== HexCer 18:0;O2/17:0 ==

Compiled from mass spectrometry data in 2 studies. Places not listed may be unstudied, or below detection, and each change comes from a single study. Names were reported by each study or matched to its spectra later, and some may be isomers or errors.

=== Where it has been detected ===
• blood plasma (Homo sapiens) [1 study]
• inguinal adipose tissue (Mus musculus) [1 study]
• perigonadal adipose tissue (Mus musculus) [1 study]